Title: Pseudomonas putida urtA Urea ABC transporter, periplasmic protein [Q88DI4]

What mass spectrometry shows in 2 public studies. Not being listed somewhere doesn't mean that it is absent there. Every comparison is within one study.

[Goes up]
- CRISPRi PP_0368+PP_0528+PP_0812 vs control strain, in Pseudomonas putida KT2440 CRISPRi strains engineered for isoprenol production: 2.1× (n=3)
- CRISPRi PP_0368+PP_0812+PP_0813+PP_0815 vs control strain, in Pseudomonas putida KT2440 CRISPRi strains engineered for isoprenol production: 1.6× (n=3)
- CRISPRi PP_0368+PP_0812+PP_0814 vs control strain, in Pseudomonas putida KT2440 CRISPRi strains engineered for isoprenol production: 1.5× (n=3)
- CRISPRi PP_0368+PP_0812+PP_0815+PP_2136 vs control strain, in Pseudomonas putida KT2440 CRISPRi strains engineered for isoprenol production: 1.6× (n=3); this study has 5 more such comparisons

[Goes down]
- 0.5 uM PQQ vs DMSO, start-phase culture, in Pseudomonas putida KT2440 cells: 2.9× (n=4)
- 50 uM PQQ vs DMSO, start-phase culture, in Pseudomonas putida KT2440 cells: 3.6× (n=4)